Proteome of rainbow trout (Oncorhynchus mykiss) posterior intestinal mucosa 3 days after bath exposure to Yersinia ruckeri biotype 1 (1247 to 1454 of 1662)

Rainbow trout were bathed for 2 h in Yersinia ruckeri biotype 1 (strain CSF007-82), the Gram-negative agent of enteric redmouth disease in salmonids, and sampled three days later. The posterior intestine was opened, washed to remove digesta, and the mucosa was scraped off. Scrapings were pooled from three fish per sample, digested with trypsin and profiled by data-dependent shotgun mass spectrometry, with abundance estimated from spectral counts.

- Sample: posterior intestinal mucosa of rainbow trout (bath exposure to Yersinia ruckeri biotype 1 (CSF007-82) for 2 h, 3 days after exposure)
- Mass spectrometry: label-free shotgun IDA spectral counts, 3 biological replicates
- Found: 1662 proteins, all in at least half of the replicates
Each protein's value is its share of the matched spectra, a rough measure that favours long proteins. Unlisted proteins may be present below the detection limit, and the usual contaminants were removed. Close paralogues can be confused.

1247. LOC110529379 Hippocalcin-like protein 1 [0.011%]
1248. GSONMT00036592001 Trifunctional enzyme subunit beta, mitochondrial [0.011%]
1249. GSONMT00036127001 40S ribosomal protein S27 [0.011%]
1250. GSONMT00073078001 Transcription factor BTF3 [0.011%]
1251. A0A8L0DQ54 C1q domain-containing protein [0.011%]
1252. GSONMT00081655001 Apoptosis inhibitor 5 [0.011%]
1253. LOC110538670 cAMP-dependent protein kinase catalytic subunit alpha [0.011%]
1254. GSONMT00075980001 N-acetylglucosamine-6-phosphate deacetylase [0.011%, found in 2 of 3]
1255. A0A8L0DVF1 Cystatin fetuin-A-type domain-containing protein [0.011%]
1256. LOC110537762 Heat shock protein 4a [0.011%]
1257. OPI-2 Oocyte protease inhibitor-2 [0.011%]
1258. LOC110534549 Ras GTPase-activating protein-binding protein 2 [0.011%]
1259. GSONMT00016667001 RRM domain-containing protein [0.011%]
1260. GSONMT00047641001 Adenylate kinase active site lid domain-containing protein [0.011%]
1261. EIF3F Eukaryotic translation initiation factor 3 subunit F [0.011%]
1262. GSONMT00027751001 TOM1-like protein 2 [0.011%]
1263. LOC110526511 Thioredoxin-dependent peroxide reductase, mitochondrial [0.011%]
1264. GSONMT00069404001 Pyruvate carboxylase, mitochondrial [0.011%]
1265. acat1 acetyl-CoA C-acetyltransferase [0.011%]
1266. GSONMT00046254001 RRM domain-containing protein [0.011%]
1267. gba1 Glucosylceramidase [0.011%]
1268. GSONMT00042773001 protein-tyrosine-phosphatase [0.011%]
1269. LOC110530043 Profilin [0.011%]
1270. PRKCA Protein kinase C [0.011%]
1271. GSONMT00030412001 2,4-dienoyl-CoA reductase [(3E)-enoyl-CoA-producing], mitochondrial [0.011%]
1272. GSONMT00075667001 small monomeric GTPase [0.011%]
1273. LOC110538528 Aly/REF export factor [0.011%]
1274. LOC110486846 Oxaloacetate tautomerase FAHD1, mitochondrial [0.011%]
1275. GSONMT00069557001 Pyruvate carboxylase [0.011%]
1276. LOC110517548 small monomeric GTPase [0.011%]
1277. IF1AX Eukaryotic translation initiation factor 4C [0.011%]
1278. LOC110486787 Uncharacterized protein [0.011%]
1279. BPTF Bromodomain PHD finger transcription factor [0.011%]
1280. LOC110490075 Adaptor related protein complex 2 subunit mu 1b [0.011%]
1281. LOC110509310 Procollagen, type V, alpha 1 [0.011%]
1282. GSONMT00007360001 Pyruvate dehydrogenase E1 component subunit alpha [0.011%]
1283. A0A8K9UMK2 Peptidyl-prolyl cis-trans isomerase [0.011%]
1284. LOC110493475 ATP synthase membrane subunit k [0.011%]
1285. GSONMT00023242001 Uncharacterized protein [0.011%]
1286. LOC110496519 Biotinidase [0.011%]
1287. NAMPT Nicotinamide phosphoribosyltransferase [0.011%]
1288. LOC110520599 Collagen type V alpha 2 chain [0.011%]
1289. CKB creatine kinase [0.011%]
1290. LOC110520569 Malic enzyme [0.011%]
1291. cat Catalase [0.011%]
1292. acss1 Acetyl-coenzyme A synthetase [0.011%]
1293. COPE Coatomer subunit epsilon [0.011%]
1294. sdsl L-serine ammonia-lyase [0.011%]
1295. A0A8K9Y326 Tubulin beta chain [0.011%]
1296. GSONMT00067469001 SH3 domain-containing protein [0.011%]
1297. LOC110502648 C2H2-type domain-containing protein [0.011%]
1298. GSONMT00020946001 Complement C3 [0.011%, found in 2 of 3]
1299. GSONMT00065664001 cGMP-dependent protein kinase [0.011%, found in 2 of 3]
1300. GSONMT00000052001 Ig-like domain-containing protein [0.01%]
1301. A0A8C7U0Y7 protein-synthesizing GTPase [0.01%]
1302. A0A8C7PDI1 AP complex subunit beta [0.01%]
1303. pfdn1 Prefoldin subunit 1 [0.01%]
1304. LOC118936571 Ras-related protein Rap-1b [0.01%]
1305. LOC110533291 Glucuronidase, beta [0.01%]
1306. LOC110485650 Tetraspanin [0.01%]
1307. LOC110524914 Mitochondrial import receptor subunit TOM70 [0.01%]
1308. LOC110498628 inorganic diphosphatase [0.01%]
1309. ephx5 Epoxide hydrolase 1 [0.01%]
1310. LOC110495658 Sodium/potassium-transporting ATPase subunit alpha [0.01%]
1311. A0A8C7RVX8 Guanine deaminase [0.01%]
1312. shbg Sex hormone-binding globulin [0.01%]
1313. ruvbl2 RuvB-like helicase [0.01%]
1314. LOC110522556 V-type proton ATPase subunit D [0.01%]
1315. A0A8C7PTG5 IF rod domain-containing protein [0.01%]
1316. PSB2 Proteasome subunit beta [0.01%]
1317. gstt2 glutathione transferase [0.01%]
1318. GSONMT00055309001 TAR DNA-binding protein 43 [0.01%]
1319. GSONMT00062283001 HMG box domain-containing protein [0.01%]
1320. A0A8K9URG9 Plastin-1 [0.01%]
1321. LOC110535976 U5 small nuclear ribonucleoprotein 200 kDa helicase [0.01%]
1322. ppp1caa Serine/threonine-protein phosphatase [0.01%]
1323. LOC110488175 Stathmin [0.01%]
1324. A0A8C7WHY7 DNA-(apurinic or apyrimidinic site) lyase [0.01%]
1325. msra Mitochondrial peptide methionine sulfoxide reductase [0.01%]
1326. mt-atp8 ATP synthase F(0) complex subunit 8 [0.01%]
1327. A0A8C7TPY4 Aspartate--tRNA ligase, cytoplasmic [0.01%]
1328. GSONMT00080539001 Ras-related protein Rab-1A [0.01%]
1329. KRAS small monomeric GTPase [0.01%]
1330. LOC110486819 Aquaporin 8b [0.01%]
1331. A0A8C7R9A4 Thioredoxin domain-containing protein 12 [0.01%]
1332. LOC110496659 N-myc downstream regulated 1a [0.01%]
1333. GSONMT00017457001 Dynein light intermediate chain [0.01%]
1334. GSONMT00032668001 Amine oxidase [0.01%]
1335. erlin2 Band 7 domain-containing protein [0.01%]
1336. LOC118936608 2-hydroxyacyl-CoA lyase 1 [0.01%]
1337. ndufs4 NADH dehydrogenase [ubiquinone] iron-sulfur protein 4, mitochondrial [0.01%]
1338. LOC110512870 Aromatic-L-amino-acid decarboxylase [0.01%]
1339. LOC110538141 LIM and SH3 domain protein 1 [0.01%]
1340. GSONMT00013437001 Uncharacterized protein [0.01%]
1341. GSONMT00039195001 Protein amnionless [0.01%]
1342. gpx4b Glutathione peroxidase [0.01%]
1343. A0A8C7UQG0 Caldesmon 1b [0.01%]
1344. A0A8C7QUX2 alanine--tRNA ligase [0.01%]
1345. LOC110535107 Succinyl-CoA:3-ketoacid-coenzyme A transferase [0.01%]
1346. GSONMT00017511001 RRM domain-containing protein [0.01%]
1347. A0A8C7VWX1 Extended synaptotagmin-like protein 1a [0.01%]
1348. GSONMT00041387001 AP-2 complex subunit sigma [0.01%]
1349. LOC110505290 ATPase inhibitor, mitochondrial [0.01%]
1350. GSONMT00052668001 L-xylulose reductase [0.01%]
1351. anpepb Aminopeptidase [0.01%]
1352. GSONMT00015996001 Phosphatidylinositol transfer protein beta isoform [0.01%]
1353. GSONMT00077983001 Superkiller complex protein 8 [0.01%]
1354. A0A060XJZ8 Aspartate aminotransferase [0.01%]
1355. LOC110525404 Annexin [0.01%]
1356. PRPSAP1 Phosphoribosyl pyrophosphate synthetase associated protein 1 [0.01%]
1357. ognb Mimecan [0.01%, found in 2 of 3]
1358. GSONMT00061635001 Thyroxine-binding globulin [0.01%, found in 2 of 3]
1359. CAPN11 Calpain-1 catalytic subunit [0.01%, found in 2 of 3]
1360. LOC110497024 Aspartyl aminopeptidase [0.01%, found in 2 of 3]
1361. GSONMT00049149001 Osteoclast-stimulating factor 1 [0.01%, found in 2 of 3]
1362. GSONMT00020500001 NADH dehydrogenase [ubiquinone] iron-sulfur protein 6, mitochondrial [0.01%, found in 2 of 3]
1363. GSONMT00045147001 Calcium-transporting ATPase [0.01%, found in 2 of 3]
1364. GSONMT00059526001 Short-chain specific acyl-CoA dehydrogenase, mitochondrial [0.01%, found in 2 of 3]
1365. GSONMT00033875001 Sorbitol dehydrogenase [0.01%, found in 2 of 3]
1366. LOC110497465 Oxysterol-binding protein [0.01%, found in 2 of 3]
1367. LOC110522634 Dihydrolipoyllysine-residue succinyltransferase component of 2-oxoglutarate dehydrogenase complex, mitochondrial [0.01%, found in 2 of 3]
1368. GSONMT00075793001 GOLD domain-containing protein [0.01%, found in 2 of 3]
1369. ssrp1a FACT complex subunit SSRP1 [0.01%, found in 2 of 3]
1370. LOC110486287 Uncharacterized protein [0.01%, found in 2 of 3]
1371. LOC110487924 Trafficking protein particle complex subunit [0.0087%, found in 2 of 3]
1372. GSONMT00051474001 Sulfotransferase [0.0087%, found in 2 of 3]
1373. GSONMT00071260001 Solute carrier family 25 member 3 [0.0087%, found in 2 of 3]
1374. A0A8C7VIU3 Dynactin 2 (p50) [0.0087%, found in 2 of 3]
1375. A0A8C7S1A4 EPS8 signaling adaptor L2 [0.0087%, found in 2 of 3]
1376. LOC110495360 Propionyl-CoA carboxylase alpha chain, mitochondrial [0.0087%, found in 2 of 3]
1377. GSONMT00044898001 Myosin motor domain-containing protein [0.0086%]
1378. ndufs3 NADH dehydrogenase [ubiquinone] iron-sulfur protein 3, mitochondrial [0.0086%]
1379. GSONMT00074589001 Lupus La protein [0.0086%]
1380. GSONMT00014544001 long-chain-fatty-acid--CoA ligase [0.0086%]
1381. GSONMT00040299001 Eukaryotic translation initiation factor 4 gamma 1-like [0.0086%]
1382. LOC110537773 Leucine--tRNA ligase, cytoplasmic [0.0086%]
1383. ociad2 OCIA domain containing 2 [0.0086%]
1384. LOC110494300 RuvB-like helicase [0.0086%]
1385. cyp2k5 unspecific monooxygenase [0.0086%]
1386. A0A8C7NPL4 Fibrinogen C-terminal domain-containing protein [0.0086%]
1387. GSONMT00065749001 Osteoclast-stimulating factor 1 [0.0086%]
1388. UGP2 UTP--glucose-1-phosphate uridylyltransferase [0.0086%]
1389. GSONMT00000003001 ADP-ribosylation factor 6 [0.0086%]
1390. GSONMT00067854001 RNA-binding protein EWS [0.0086%]
1391. atp6v1h V-type proton ATPase subunit H [0.0086%, found in 2 of 3]
1392. GSONMT00079800001 Laminin subunit gamma-1 [0.0086%, found in 2 of 3]
1393. A0A8C7M551 Heparan sulfate proteoglycan 2 [0.0086%, found in 2 of 3]
1394. A0A8C7UK61 Collagen IV NC1 domain-containing protein [0.0086%, found in 2 of 3]
1395. GSONMT00070223001 Collagen alpha-3(VI) chain [0.0086%, found in 2 of 3]
1396. GSONMT00043152001 Parvalbumin [0.0086%, found in 2 of 3]
1397. GSONMT00028285001 Cystatin kininogen-type domain-containing protein [0.0086%, found in 2 of 3]
1398. LOC110503652 trypsin [0.0085%, found in 2 of 3]
1399. A0A8C7LSU6 EXPERA domain-containing protein [0.0085%, found in 2 of 3]
1400. OnmyUAA-KD1.5 MHC class I heavy chain [0.0085%, found in 2 of 3]
1401. ddx46 Probable ATP-dependent RNA helicase DDX46 [0.0085%, found in 2 of 3]
1402. GSONMT00048643001 SAM domain-containing protein [0.0084%]
1403. APMAP Adipocyte plasma membrane-associated protein [0.0084%]
1404. GSONMT00055995001 Small ribosomal subunit protein uS14 [0.0084%]
1405. RBP2 Retinol binding protein 2 [0.0084%]
1406. GSONMT00025402001 7-dehydrocholesterol reductase [0.0084%]
1407. LOC110498860 H1.0 linker histone [0.0084%]
1408. LOC110490515 Normal mucosa of esophagus-specific gene 1 protein [0.0084%]
1409. LOC110492703 Host cell factor 1 [0.0084%]
1410. LOC110500702 Ependymin [0.0084%]
1411. dtymk Thymidylate kinase [0.0084%]
1412. GSONMT00028771001 Mitochondrial import receptor subunit TOM22 homolog [0.0084%]
1413. ddx1 ATP-dependent RNA helicase [0.0084%]
1414. GSONMT00064943001 Serine/threonine-protein phosphatase 2A 55 kDa regulatory subunit B [0.0084%]
1415. LOC110508390 26S proteasome non-ATPase regulatory subunit 4 [0.0084%]
1416. GSONMT00027840001 C3/C5 convertase [0.0084%]
1417. PTBP2 Polypyrimidine tract binding protein 2a [0.0084%]
1418. LOC110504554 Cytochrome b-c1 complex subunit 8 [0.0084%]
1419. GSONMT00031252001 Anterior gradient protein 2 homolog [0.0084%]
1420. A0A8K9UFZ6 Low density lipoprotein receptor-related protein associated protein 1 [0.0084%]
1421. LOC110520240 Splicing factor 3B subunit 1 [0.0084%]
1422. LOC110507537 Bleomycin hydrolase [0.0084%]
1423. GSONMT00071199001 Histone deacetylase [0.0084%]
1424. GSONMT00008114001 AP-1 complex subunit gamma [0.0084%]
1425. GSONMT00008885001 Serine/threonine-protein kinase 24 [0.0084%]
1426. LOC110536458 Annexin [0.0084%]
1427. A0A8C7SAQ2 Apolipoprotein Eb [0.0084%]
1428. LOC110506325 Rho GTPase activating protein 1 [0.0084%]
1429. LOC110532947 RRM domain-containing protein [0.0084%]
1430. EIF3J Eukaryotic translation initiation factor 3 subunit J [0.0084%]
1431. A0A8K9V614 Receptor-type tyrosine-protein phosphatase C [0.0084%]
1432. GSONMT00024966001 Pyridoxal kinase [0.0084%]
1433. GSONMT00022604001 Adenosine kinase [0.0083%]
1434. zgc:103559 allantoinase [0.0083%]
1435. LOC110534175 Cadherin 17, LI cadherin (liver-intestine) [0.0083%]
1436. LOC110510175 RNA helicase [0.0083%]
1437. GSONMT00008476001 W2 domain-containing protein [0.0083%]
1438. A0A8C7RNE1 E1 ubiquitin-activating enzyme [0.0083%]
1439. mcm5 DNA replication licensing factor MCM5 [0.0083%]
1440. A0A8C7V6C9 selenide, water dikinase [0.0083%]
1441. LOC110524368 Caveolin [0.0083%]
1442. GSONMT00022186001 B30.2/SPRY domain-containing protein [0.0083%]
1443. LOC110531631 Dehydrogenase/reductase (SDR family) member 4 [0.0083%]
1444. LOC110501531 Myosin light chain kinase, smooth muscle [0.0083%]
1445. GSONMT00053431001 ELAV-like protein [0.0083%]
1446. GSONMT00060219001 Harmonin [0.0083%]
1447. camk2d1 calcium/calmodulin-dependent protein kinase [0.0083%]
1448. LOC110524466 Methylcrotonoyl-CoA carboxylase 1 (alpha) [0.0083%]
1449. ZCD1 Zinc finger CDGSH domain-containing protein 1 [0.0083%]
1450. GSONMT00048468001 EF-hand domain-containing protein [0.0083%]
1451. rmdn1 Regulator of microtubule dynamics protein 1 [0.0083%]
1452. gmppb mannose-1-phosphate guanylyltransferase [0.0083%]
1453. GSONMT00064201001 Sulfite oxidase [0.0083%]
1454. psmb9 Proteasome subunit beta type-9 [0.0083%]